## Salinity effect on osmolytes and amino acids in the Antarctic sea-ice diatom Nitzschia lecointei at -1 °C

Axenic cultures of the Antarctic sea-ice diatom Nitzschia lecointei were grown to exponential phase at -1 °C at a salinity of either 40 or 32, then filtered and extracted for polar metabolites. Brine in sea ice becomes saltier as the ice cools and freshens as it melts. Algae balance the resulting osmotic stress by accumulating small organic compatible solutes such as proline, glycine betaine and dimethylsulfoniopropionate (DMSP).

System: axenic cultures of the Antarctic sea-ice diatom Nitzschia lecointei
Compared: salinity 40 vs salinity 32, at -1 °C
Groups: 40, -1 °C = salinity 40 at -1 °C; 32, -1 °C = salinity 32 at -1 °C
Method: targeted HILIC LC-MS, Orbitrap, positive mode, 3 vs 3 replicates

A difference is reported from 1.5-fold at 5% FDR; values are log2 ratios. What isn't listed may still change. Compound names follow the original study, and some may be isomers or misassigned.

Of 6 compounds compared, 1 was higher and none lower in “40, -1 °C” than in “32, -1 °C”.

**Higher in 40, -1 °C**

| molecule | log2 ratio | replicates agreeing |
| --- | --- | --- |
| Proline | +1.0 | 3/3 |

Proline, a classic compatible solute, rises at the higher salinity.